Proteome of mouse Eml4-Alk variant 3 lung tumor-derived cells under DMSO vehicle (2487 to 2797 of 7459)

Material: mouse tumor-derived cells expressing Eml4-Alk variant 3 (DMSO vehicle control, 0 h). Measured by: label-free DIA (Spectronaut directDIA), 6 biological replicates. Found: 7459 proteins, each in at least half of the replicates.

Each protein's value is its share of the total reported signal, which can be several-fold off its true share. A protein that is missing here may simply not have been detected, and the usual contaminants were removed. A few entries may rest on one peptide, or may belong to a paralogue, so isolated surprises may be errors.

- Carboxypeptidase E (Cpe) [Q00493] — 40 ppm
- Protein phosphatase 1F (Ppm1f) [Q8CGA0] — 40 ppm
- RNA-binding protein Ro60 (RO60) [O08848] — 40 ppm
- Diphthine--ammonia ligase (Dph6) [Q9CQ28] — 40 ppm
- Mitotic checkpoint serine/threonine-protein kinase BUB1 beta (Bub1b) [Q9Z1S0] — 40 ppm
- Zinc finger RNA-binding protein (Zfr) [O88532] — 40 ppm
- Phosphomevalonate kinase (Pmvk) [Q9D1G2] — 40 ppm
- Protein VAC14 homolog (Vac14) [Q80WQ2] — 40 ppm
- NAD kinase (Nadk) [P58058] — 40 ppm
- Rho-related GTP-binding protein RhoG (Rhog) [P84096] — 40 ppm
- Diphosphomevalonate decarboxylase (Mvd) [Q99JF5] — 40 ppm
- Methylsterol monooxygenase 1 (Msmo1) [Q9CRA4] — 40 ppm
- Cell cycle and apoptosis regulator protein 2 (Ccar2) [Q8VDP4] — 40 ppm
- Calcium-binding and coiled-coil domain-containing protein 1 (Calcoco1) [Q8CGU1] — 40 ppm
- Dynein axonemal assembly factor 10 (Dnaaf10) [Q8BGF3] — 40 ppm
- Pumilio homolog 3 (Pum3) [Q8BKS9] — 40 ppm
- RRP15-like protein (Rrp15) [Q9CYX7] — 40 ppm
- Kinesin light chain (Klc1) [A0A5F8MPZ2] — 40 ppm
- RAS p21 protein activator 1 (Rasa1) [E9PYG6] — 40 ppm
- STEAP1 protein (Steap1) [Q9CWR7] — 40 ppm
- Protein canopy homolog 4 (Cnpy4) [Q8BQ47] — 40 ppm
- Coiled-coil-helix-coiled-coil-helix domain-containing protein 5 (Chchd5) [Q9CQP3] — 40 ppm
- Protein FRG1 (Frg1) [P97376] — 39 ppm
- RNA polymerase II-associated factor 1 homolog (Paf1) [Q8K2T8] — 39 ppm
- H/ACA ribonucleoprotein complex subunit 2 (Nhp2) [Q9CRB2] — 39 ppm
- Laminin subunit gamma-1 (Lamc1) [F8VQJ3] — 39 ppm
- ATP-dependent RNA helicase DDX24 (Ddx24) [Q9ESV0] — 39 ppm
- Cyclic AMP-responsive element-binding protein 1 (Creb1) [Q01147] — 39 ppm
- Geranylgeranyl transferase type-2 subunit alpha (Rabggta) [Q9JHK4] — 39 ppm
- Small ribosomal subunit protein mS29 (Dap3) [Q9ER88] — 39 ppm
- Solute carrier family 12 member 9 (Slc12a9) [Q99MR3] — 39 ppm
- Regulator of nonsense transcripts 2 (Upf2) [A2AT37] — 39 ppm
- Cytosolic carboxypeptidase 1 (Agtpbp1) [Q641K1] — 39 ppm
- RNA-binding protein 27 (Rbm27) [Q5SFM8] — 39 ppm
- Transmembrane protein 214 (Tmem214) [Q8BM55] — 39 ppm
- DNA ligase 3 (Lig3) [P97386] — 39 ppm
- Spermatid perinuclear RNA-binding protein (Strbp) [Q91WM1] — 39 ppm
- Negative elongation factor D (Nelfcd) [Q922L6] — 39 ppm
- BRI3-binding protein (Bri3bp) [Q8BXV2] — 39 ppm
- DNA-directed RNA polymerase II subunit RPB7 (Polr2g) [P62488] — 39 ppm
- Ribosomal protein S6 kinase alpha-1 (Rps6ka1) [P18653] — 39 ppm
- Cyclin-K (Ccnk) [O88874] — 39 ppm
- Replication factor C subunit 1 (Rfc1) [P35601] — 39 ppm
- Transmembrane protein 126A (Tmem126a) [Q9D8Y1] — 39 ppm
- Prostaglandin reductase 1 (Ptgr1) [Q91YR9] — 39 ppm
- Phosphopantothenate--cysteine ligase (Ppcs) [Q8VDG5] — 39 ppm
- General transcription factor IIE subunit 2 (Gtf2e2) [Q9D902] — 39 ppm
- Cyclin-dependent kinase 18 (Cdk18) [Q04899] — 39 ppm
- Serine/threonine-protein phosphatase 4 regulatory subunit 2 (Ppp4r2) [Q0VGB7] — 39 ppm
- Nuclear factor NF-kappa-B p105 subunit (Nfkb1) [P25799] — 39 ppm
- Cyclin-A2 (Ccna2) [P51943] — 39 ppm
- Protein NipSnap homolog 1 (Nipsnap1) [O55125] — 39 ppm
- Surfeit locus protein 6 (Surf6) [P70279] — 39 ppm
- Zinc finger CCCH domain-containing protein 11A (Zc3h11a) [Q6NZF1] — 39 ppm
- Large ribosomal subunit protein uL16m (Mrpl16) [Q99N93] — 39 ppm
- 7-methylguanosine phosphate-specific 5'-nucleotidase (Nt5c3b) [Q3UFY7] — 39 ppm
- Protein CMSS1 (Cmss1) [Q9CZT6] — 39 ppm
- Glycerol kinase (Gk) [Q64516] — 39 ppm
- Apoptosis-enhancing nuclease (Aen) [Q9CZI9] — 39 ppm
- PAT complex subunit CCDC47 (Ccdc47) [Q9D024] — 39 ppm
- Signal recognition particle 19 kDa protein (Srp19) [Q9D104] — 39 ppm
- E3 ubiquitin-protein ligase AMFR (Amfr) [Q9R049] — 39 ppm
- CAP-Gly domain-containing linker protein 1 (Clip1) [Q922J3] — 39 ppm
- Dimethyladenosine transferase (Dimt1) [Q9D0D4] — 39 ppm
- Extended synaptotagmin-1 (Esyt1) [Q3U7R1] — 38 ppm
- Crystallin beta-gamma domain-containing 1 (Crybg1) [A0A0G2JG52] — 38 ppm
- tRNA (adenine(58)-N(1))-methyltransferase non-catalytic subunit TRM6 (Trmt6) [Q8CE96] — 38 ppm
- MOB kinase activator 1B (Mob1b) [Q8BPB0] — 38 ppm
- U6 snRNA-associated Sm-like protein LSm4 (Lsm4) [Q9QXA5] — 38 ppm
- Dedicator of cytokinesis protein 7 (Dock7) [Q8R1A4] — 38 ppm
- SAFB-like transcription modulator (Sltm) [Q8CH25] — 38 ppm
- YTH domain-containing family protein 2 (Ythdf2) [Q91YT7] — 38 ppm
- Formin-like protein 1 (Fmnl1) [Q9JL26] — 38 ppm
- Large ribosomal subunit protein uL15m (Mrpl15) [Q9CPR5] — 38 ppm
- AP-3 complex subunit sigma-1 (Ap3s1) [Q9DCR2] — 38 ppm
- V-type proton ATPase subunit F (Atp6v1f) [Q9D1K2] — 38 ppm
- Chromatin assembly factor 1 subunit B (Chaf1b) [Q9D0N7] — 38 ppm
- CDKN2AIP N-terminal-like protein (Cdkn2aipnl) [Q9D211] — 38 ppm
- Succinate dehydrogenase [ubiquinone] cytochrome b small subunit, mitochondrial (Sdhd) [Q9CXV1] — 38 ppm
- Ribosome biogenesis regulatory protein homolog (Rrs1) [Q9CYH6] — 38 ppm
- Epsin-2 (Epn2) [Q8CHU3] — 38 ppm
- Arf-GAP with SH3 domain, ANK repeat and PH domain-containing protein 2 (Asap2) [D3YX85] — 38 ppm
- Dolichyl pyrophosphate Glc1Man9GlcNAc2 alpha-1,3-glucosyltransferase (Alg8) [Q6P8H8] — 38 ppm
- Protein unc-45 homolog A (Unc45a) [Q99KD5] — 38 ppm
- Glutamyl-tRNA(Gln) amidotransferase subunit B, mitochondrial (Gatb) [Q99JT1] — 38 ppm
- Rho guanine nucleotide exchange factor 17 (Arhgef17) [Q80U35] — 38 ppm
- Tectonin beta-propeller repeat-containing protein 1 (Tecpr1) [Q80VP0] — 38 ppm
- Protein-lysine N-trimethyltransferase SMYD5 (Smyd5) [Q3TYX3] — 38 ppm
- Nucleoporin SEH1 (Seh1l) [Q8R2U0] — 38 ppm
- Torsin-1A-interacting protein 1 (Tor1aip1) [Q921T2] — 38 ppm
- Probable rRNA-processing protein EBP2 (Ebna1bp2) [Q9D903] — 38 ppm
- N-acetylglucosamine-6-phosphate deacetylase (Amdhd2) [Q8JZV7] — 38 ppm
- Vacuolar protein sorting-associated protein 26B (Vps26b) [Q8C0E2] — 38 ppm
- LIM and senescent cell antigen-like-containing domain protein 1 (Lims1) [Q99JW4] — 38 ppm
- Protein farnesyltransferase/geranylgeranyltransferase type-1 subunit alpha (Fnta) [Q61239] — 38 ppm
- PRKR-interacting protein 1 (Prkrip1) [Q9CWV6] — 38 ppm
- Arf-GAP domain and FG repeat-containing protein 1 (Agfg1) [Q8K2K6] — 38 ppm
- Heterogeneous nuclear ribonucleoprotein U-like protein 1 (Hnrnpul1) [Q8VDM6] — 37 ppm
- Carnosine N-methyltransferase (Carnmt1) [Q80UY1] — 37 ppm
- Type 2 phosphatidylinositol 4,5-bisphosphate 4-phosphatase (Pip4p2) [Q9CZX7] — 37 ppm
- G-rich sequence factor 1 (Grsf1) [Q8C5Q4] — 37 ppm
- Non-histone chromosomal protein HMG-14 (Hmgn1) [P18608] — 37 ppm
- Very-long-chain (3R)-3-hydroxyacyl-CoA dehydratase 3 (Hacd3) [Q8K2C9] — 37 ppm
- Heparan sulfate 2-O-sulfotransferase 1 (Hs2st1) [Q8R3H7] — 37 ppm
- GTP:AMP phosphotransferase AK3, mitochondrial (Ak3) [Q9WTP7] — 37 ppm
- E3 ubiquitin-protein ligase UBR2 (Ubr2) [Q6WKZ8] — 37 ppm
- Protocadherin alpha 12 (Pcdha12) [Q91Y18] — 37 ppm
- U3 small nucleolar RNA-associated protein 4 homolog (Utp4) [Q8R2N2] — 37 ppm
- Nucleolar protein 16 (Nop16) [Q9CPT5] — 37 ppm
- AP-3 complex subunit beta-1 (Ap3b1) [Q9Z1T1] — 37 ppm
- Retinol dehydrogenase 11 (Rdh11) [Q9QYF1] — 37 ppm
- Serine/threonine-protein kinase TAO3 (Taok3) [Q8BYC6] — 37 ppm
- Anaphase-promoting complex subunit 4 (Anapc4) [Q91W96] — 37 ppm
- Ribosomal RNA small subunit methyltransferase NEP1 (Emg1) [O35130] — 37 ppm
- Mitogen-activated protein kinase 14 (Mapk14) [P47811] — 37 ppm
- PIH1 domain-containing protein 1 (Pih1d1) [Q9CQJ2] — 37 ppm
- CWF19-like protein 1 (Cwf19l1) [Q8CI33] — 37 ppm
- Stromal membrane-associated protein 2 (Smap2) [Q7TN29] — 37 ppm
- Separin (Espl1) [P60330] — 37 ppm
- Small ribosomal subunit protein mS26 (Mrps26) [Q80ZS3] — 37 ppm
- Ubiquitin-protein ligase E3C (Ube3c) [Q80U95] — 37 ppm
- Malectin (Mlec) [Q6ZQI3] — 37 ppm
- Interferon-activable protein 202 (Ifi202) [Q9R002] — 37 ppm
- Zyxin (Zyx) [Q62523] — 37 ppm
- Putative hydrolase DDAH2 (Ddah2) [Q99LD8] — 37 ppm
- Calcium uptake protein 1, mitochondrial (Micu1) [Q8VCX5] — 37 ppm
- COX assembly mitochondrial protein homolog (Cmc1) [Q9CPZ8] — 37 ppm
- Fas apoptotic inhibitory molecule 1 (Faim) [Q9WUD8] — 37 ppm
- Mannose-1-phosphate guanylyltransferase catalytic subunit beta (Gmppb) [Q8BTZ7] — 37 ppm
- Aurora kinase B (Aurkb) [O70126] — 37 ppm
- Telomerase RNA component interacting RNase (Trir) [Q9D735] — 37 ppm
- Neogenin (Neo1) [E9QK04] — 37 ppm
- Fermitin family homolog 1 (Fermt1) [P59113] — 37 ppm
- Signal transducer and activator of transcription 1 (Stat1) [P42225] — 37 ppm
- Ubiquitin-like domain-containing CTD phosphatase 1 (Ublcp1) [Q8BGR9] — 37 ppm
- B-cell CLL/lymphoma 7 protein family member B (Bcl7b) [Q921K9] — 37 ppm
- REST corepressor 3 (Rcor3) [A0A0A6YXM5] — 37 ppm
- Methylmalonyl-CoA mutase, mitochondrial (Mmut) [P16332] — 37 ppm
- Kinesin-like protein KIF23 (Kif23) [E9Q5G3] — 37 ppm
- 2-oxoisovalerate dehydrogenase subunit alpha (Bckdha) [Q3U3J1] — 37 ppm
- Protein phosphatase methylesterase 1 (Ppme1) [Q8BVQ5] — 37 ppm
- Ras-related protein Rab-5B (Rab5b) [P61021] — 37 ppm
- Bifunctional coenzyme A synthase (Coasy) [Q9DBL7] — 37 ppm
- Mitochondrial 10-formyltetrahydrofolate dehydrogenase (Aldh1l2) [Q8K009] — 37 ppm
- A-kinase anchor protein 1, mitochondrial (Akap1) [O08715] — 37 ppm
- Vesicle transport through interaction with t-SNAREs 1B homolog (Vti1b) [Q91XH6] — 37 ppm
- ADP-ribosylation factor-binding protein GGA3 (Gga3) [Q8BMI3] — 37 ppm
- Mediator of RNA polymerase II transcription subunit 17 (Med17) [Q8VCD5] — 37 ppm
- NAD(P)H dehydrogenase [quinone] 1 (Nqo1) [Q64669] — 37 ppm
- Y+L amino acid transporter 2 (Slc7a6) [Q8BGK6] — 36 ppm
- Peflin (Pef1) [Q8BFY6] — 36 ppm
- Mediator of RNA polymerase II transcription subunit 15 (Med15) [Q924H2] — 36 ppm
- Ubiquitin-conjugating enzyme E2 H (Ube2h) [P62257] — 36 ppm
- Choline-phosphate cytidylyltransferase A (Pcyt1a) [P49586] — 36 ppm
- Small ribosomal subunit protein mS25 (Mrps25) [Q9D125] — 36 ppm
- Syntaxin-binding protein 1 (Stxbp1) [O08599] — 36 ppm
- Protocadherin-19 (Pcdh19) [Q80TF3] — 36 ppm
- Ephrin type-B receptor 3 (Ephb3) [P54754] — 36 ppm
- Diphthine methyl ester synthase (Dph5) [Q9CWQ0] — 36 ppm
- Saccharopine dehydrogenase-like oxidoreductase (Sccpdh) [Q8R127] — 36 ppm
- Mannose-6-phosphate isomerase (Mpi) [Q924M7] — 36 ppm
- Pro-neuregulin-1, membrane-bound isoform (Nrg1) [Q6DR98] — 36 ppm
- Ephrin type-B receptor 6 (Ephb6) [O08644] — 36 ppm
- RNA-binding protein Musashi homolog 2 (Msi2) [Q920Q6] — 36 ppm
- Small ubiquitin-related modifier 2 (Sumo2) [P61957] — 36 ppm
- Ragulator complex protein LAMTOR2 (Lamtor2) [Q9JHS3] — 36 ppm
- Threonylcarbamoyl-AMP synthase (Yrdc) [Q3U5F4] — 36 ppm
- 5'(3')-deoxyribonucleotidase, cytosolic type (Nt5c) [Q9JM14] — 36 ppm
- GA-binding protein alpha chain (Gabpa) [Q00422] — 36 ppm
- Activator of 90 kDa heat shock protein ATPase homolog 2 (Ahsa2) [Q8N9S3] — 36 ppm
- BolA-like protein 1 (Bola1) [Q9D8S9] — 36 ppm
- tRNA (guanine-N(7)-)-methyltransferase (Mettl1) [Q9Z120] — 36 ppm
- Disks large homolog 1 (Dlg1) [Q811D0] — 36 ppm
- Ephrin type-B receptor 4 (Ephb4) [P54761] — 36 ppm
- Ubiquitin-like modifier-activating enzyme 6 (Uba6) [Q8C7R4] — 36 ppm
- Large ribosomal subunit protein mL65 (Mrps30) [Q9D0G0] — 36 ppm
- EPM2A-interacting protein 1 (Epm2aip1) [Q8VEH5] — 36 ppm
- Ribosomal L1 domain-containing protein 1 (Rsl1d1) [Q8BVY0] — 36 ppm
- Protein unc-119 homolog B (Unc119b) [Q8C4B4] — 36 ppm
- Catenin alpha-2 (Ctnna2) [Q61301] — 36 ppm
- SRSF protein kinase 1 (Srpk1) [O70551] — 36 ppm
- Kinesin-like protein KIF3C (Kif3c) [O35066] — 36 ppm
- Interferon-related developmental regulator 2 (Ifrd2) [Q9D8U0] — 36 ppm
- Transmembrane emp24 domain-containing protein 5 (Tmed5) [Q9CXE7] — 36 ppm
- THUMP domain-containing protein 1 (Thumpd1) [Q99J36] — 36 ppm
- Ribosomal biogenesis protein LAS1L (Las1l) [A2BE28] — 36 ppm
- Prostaglandin E synthase 2 (Ptges2) [Q8BWM0] — 36 ppm
- Alanyl-tRNA editing protein Aarsd1 (Aarsd1) [Q3THG9] — 36 ppm
- Alpha-1,6-mannosyl-glycoprotein 2-beta-N-acetylglucosaminyltransferase (Mgat2) [Q921V5] — 36 ppm
- Regulation of nuclear pre-mRNA domain-containing protein 1A (Rprd1a) [Q8VDS4] — 36 ppm
- Vesicle-associated membrane protein 5 (Vamp5) [Q9Z2P8] — 36 ppm
- MICOS complex subunit Mic27 (Apool) [Q78IK4] — 36 ppm
- Kinesin-like protein KIFC1 (Kifc1) [Q9QWT9] — 36 ppm
- THO complex subunit 1 (Thoc1) [Q8R3N6] — 36 ppm
- Predicted gene 20509 (Gm20509) [G3UZF1] — 36 ppm
- Glutamine-rich protein 1 (Qrich1) [G3X8R5] — 36 ppm
- U3 small nucleolar RNA-interacting protein 2 (Rrp9) [Q91WM3] — 36 ppm
- Protein argonaute-2 (Ago2) [Q8CJG0] — 36 ppm
- Threonine--tRNA ligase, mitochondrial (Tars2) [Q3UQ84] — 36 ppm
- Adenosine 5'-monophosphoramidase HINT2 (Hint2) [Q9D0S9] — 36 ppm
- Protein LSM14 homolog B (Lsm14b) [Q8CGC4] — 36 ppm
- Polypyrimidine tract-binding protein 3 (Ptbp3) [Q8BHD7] — 36 ppm
- Lactadherin (Mfge8) [P21956] — 36 ppm
- Mitochondrial carrier homolog 1 (Mtch1) [Q791T5] — 36 ppm
- Predicted gene, 56451 (Gm56451) [A0A338P6I9] — 36 ppm
- Collagen alpha-1(XVIII) chain (Col18a1) [P39061] — 36 ppm
- E3 ubiquitin-protein ligase TRIP12 (Trip12) [G5E870] — 35 ppm
- Calcineurin subunit B type 1 (Ppp3r1) [Q63810] — 35 ppm
- Ubiquitin-conjugating enzyme E2 D3 (Ube2d3) [P61079] — 35 ppm
- Uracil phosphoribosyltransferase homolog (Uprt) [B1AVZ0] — 35 ppm
- Transcobalamin-2 (Tcn2) [O88968] — 35 ppm
- Retinoic acid-induced protein 3 (Gprc5a) [Q8BHL4] — 35 ppm
- Probable ATP-dependent RNA helicase DDX49 (Ddx49) [Q4FZF3] — 35 ppm
- Alpha-ketoglutarate-dependent dioxygenase FTO (Fto) [Q8BGW1] — 35 ppm
- Angiopoietin-related protein 2 (Angptl2) [Q9R045] — 35 ppm
- Alpha-adducin (Add1) [Q9QYC0] — 35 ppm
- ATPase WRNIP1 (Wrnip1) [Q91XU0] — 35 ppm
- Torsin-1B (Tor1b) [Q9ER41] — 35 ppm
- Peroxisomal membrane protein PEX14 (Pex14) [Q9R0A0] — 35 ppm
- Proepiregulin (Ereg) [Q61521] — 35 ppm
- Intersectin-2 (Itsn2) [Q9Z0R6] — 35 ppm
- Arfaptin-2 (Arfip2) [Q8K221] — 35 ppm
- Ephrin type-B receptor 2 (Ephb2) [P54763] — 35 ppm
- Arginyl-tRNA--protein transferase 1 (Ate1) [Q9Z2A5] — 35 ppm
- Peptidyl-tRNA hydrolase 2, mitochondrial (Ptrh2) [Q8R2Y8] — 35 ppm
- Tumor suppressor ARF (Cdkn2a) [Q64364] — 35 ppm
- Solute carrier family 12 member 7 (Slc12a7) [Q9WVL3] — 35 ppm
- Ubiquilin-4 (Ubqln4) [Q99NB8] — 35 ppm
- F-actin-uncapping protein LRRC16A (Carmil1) [D3Z030] — 35 ppm
- Proteasome assembly chaperone 3 (Psmg3) [Q9CZH3] — 35 ppm
- Pyridoxal kinase (Pdxk) [Q8K183] — 35 ppm
- Tetraspanin-3 (Tspan3) [Q9QY33] — 35 ppm
- Pre-mRNA-splicing factor 38A (Prpf38a) [Q4FK66] — 35 ppm
- Interferon-induced, double-stranded RNA-activated protein kinase (Eif2ak2) [Q03963] — 35 ppm
- Cyclin-dependent kinase 4 inhibitor B (Cdkn2b) [P55271] — 35 ppm
- Cytokine receptor-like factor 3 (Crlf3) [Q9Z2L7] — 35 ppm
- 3'-5' exoribonuclease 1 (Eri1) [Q7TMF2] — 35 ppm
- CDP-diacylglycerol--inositol 3-phosphatidyltransferase (Cdipt) [Q8VDP6] — 35 ppm
- Sulfide:quinone oxidoreductase, mitochondrial (Sqor) [Q9R112] — 35 ppm
- Phosphatidate cytidylyltransferase, mitochondrial (Tamm41) [Q3TUH1] — 35 ppm
- Nucleoporin NUP188 (Nup188) [Q6ZQH8] — 35 ppm
- Choline/ethanolamine transporter FLVCR1 (Flvcr1) [B2RXV4] — 35 ppm
- U3 small nucleolar RNA-associated protein 25 homolog (Utp25) [Q8BTT6] — 35 ppm
- Signal recognition particle 14 kDa protein (Srp14) [P16254] — 35 ppm
- THO complex subunit 6 homolog (Thoc6) [Q5U4D9] — 34 ppm
- Dehydrogenase/reductase SDR family member 1 (Dhrs1) [Q99L04] — 34 ppm
- Large ribosomal subunit protein bL19m (Mrpl19) [Q9D338] — 34 ppm
- Cleavage and polyadenylation specificity factor subunit 4 (Cpsf4) [B2LVG5] — 34 ppm
- Myeloid differentiation primary response protein MyD88 (Myd88) [P22366] — 34 ppm
- U4/U6 small nuclear ribonucleoprotein Prp3 (Prpf3) [Q922U1] — 34 ppm
- Cytotoxic granule associated RNA binding protein TIA1 (Tia1) [P52912] — 34 ppm
- Large ribosomal subunit protein uL23m (Mrpl23) [O35972] — 34 ppm
- Keratin, type II cytoskeletal 7 (Krt7) [Q9DCV7] — 34 ppm
- Beta-1,3-galactosyl-O-glycosyl-glycoprotein beta-1,6-N-acetylglucosaminyltransferase (Gcnt1) [Q09324] — 34 ppm
- SCY1-like protein 2 (Scyl2) [Q8CFE4] — 34 ppm
- Superkiller complex protein 2 (Skic2) [Q6NZR5] — 34 ppm
- Methylcrotonoyl-CoA carboxylase beta chain, mitochondrial (Mccc2) [Q3ULD5] — 34 ppm
- Charged multivesicular body protein 2a (Chmp2a) [Q9DB34] — 34 ppm
- Telomere-associated protein RIF1 (Rif1) [Q6PR54] — 34 ppm
- Small ribosomal subunit protein uS17m (Mrps17) [Q9CQE3] — 34 ppm
- Sorbitol dehydrogenase (Sord) [Q64442] — 34 ppm
- Coiled-coil domain-containing protein 167 (Ccdc167) [Q9D162] — 34 ppm
- Small ribosomal subunit protein mS31 (Mrps31) [Q61733] — 34 ppm
- TOM1-like protein 2 (Tom1l2) [Q5SRX1] — 34 ppm
- Small ribosomal subunit protein mS38 (Aurkaip1) [Q9DCJ7] — 34 ppm
- Mitochondrial carnitine/acylcarnitine carrier protein (Slc25a20) [Q9Z2Z6] — 34 ppm
- General transcription factor IIF subunit 1 (Gtf2f1) [Q3THK3] — 34 ppm
- N-alpha-acetyltransferase 16, NatA auxiliary subunit (Naa16) [Q9DBB4] — 34 ppm
- Probable RNA polymerase II nuclear localization protein SLC7A6OS (Slc7a6os) [Q7TPE5] — 34 ppm
- Renin receptor (Atp6ap2) [Q9CYN9] — 34 ppm
- Spatacsin (Spg11) [Q3UHA3] — 34 ppm
- DnaJ homolog subfamily C member 3 (Dnajc3) [Q91YW3] — 34 ppm
- La-related protein 4B (Larp4b) [Q6A0A2] — 34 ppm
- CTP synthase 2 (Ctps2) [P70303] — 34 ppm
- Leukocyte elastase inhibitor A (Serpinb1a) [Q9D154] — 34 ppm
- Serine/threonine-protein kinase 3 (Stk3) [Q9JI10] — 34 ppm
- Aldehyde dehydrogenase family 3 member A2 (Aldh3a2) [P47740] — 34 ppm
- YTH domain-containing family protein 1 (Ythdf1) [P59326] — 34 ppm
- Microsomal glutathione S-transferase 1 (Mgst1) [Q91VS7] — 34 ppm
- Peptidylprolyl isomerase domain and WD repeat-containing protein 1 (Ppwd1) [Q8CEC6] — 34 ppm
- ATPase MORC2A (Morc2a) [Q69ZX6] — 34 ppm
- Dipeptidyl peptidase 2 (Dpp7) [Q9ET22] — 34 ppm
- Probable ATP-dependent RNA helicase DDX56 (Ddx56) [Q9D0R4] — 34 ppm
- Large ribosomal subunit protein mL40 (Mrpl40) [Q9Z2Q5] — 34 ppm
- Serine/threonine-protein kinase 10 (Stk10) [O55098] — 34 ppm
- WD repeat-containing protein 43 (Wdr43) [Q6ZQL4] — 34 ppm
- Dynamin-1 (Dnm1) [P39053] — 34 ppm
- Choline transporter-like protein 2 (Slc44a2) [Q8BY89] — 34 ppm
- Proteasome maturation protein (Pomp) [Q9CQT5] — 34 ppm
- N-acetylgalactosamine kinase (Galk2) [Q68FH4] — 34 ppm
- COMM domain-containing protein 10 (Commd10) [Q8JZY2] — 34 ppm
- Cell cycle control protein 50A (Tmem30a) [Q8VEK0] — 34 ppm
- Microtubule-associated protein 1B (Map1b) [P14873] — 34 ppm
- Eukaryotic translation initiation factor 4E type 2 (Eif4e2) [Q8BMB3] — 34 ppm
- E3 ubiquitin-protein ligase TRIM56 (Trim56) [Q80VI1] — 34 ppm
- DNA primase small subunit (Prim1) [P20664] — 34 ppm
- Cohesin subunit SA-2 (Stag2) [O35638] — 34 ppm
- Polypeptide N-acetylgalactosaminyltransferase 2 (Galnt2) [Q6PB93] — 34 ppm
- Glycogen synthase kinase-3 alpha (Gsk3a) [Q2NL51] — 34 ppm
- Argininosuccinate lyase (Asl) [Q91YI0] — 34 ppm
- Heat shock-related 70 kDa protein 2 (Hspa2) [P17156] — 34 ppm
- Ubiquitin carboxyl-terminal hydrolase 3 (Usp3) [Q91W36] — 34 ppm
- Peptidyl-prolyl cis-trans isomerase FKBP11 (Fkbp11) [Q9D1M7] — 34 ppm
- Protein phosphatase 1A (Ppm1a) [P49443] — 33 ppm
- Sentrin-specific protease 3 (Senp3) [Q9EP97] — 33 ppm
- Protein CUSTOS (Custos) [Q3UY34] — 33 ppm
- Lamin-B2 (Lmnb2) [P21619] — 33 ppm
- DDB1- and CUL4-associated factor 1 (Dcaf1) [Q80TR8] — 33 ppm
- Dynein light chain Tctex-type 1 (Dynlt1) [P51807] — 33 ppm
- ADP-ribosylhydrolase ARH1 (Adprh) [P54923] — 33 ppm
- Endothelin-converting enzyme 1 (Ece1) [Q4PZA2] — 33 ppm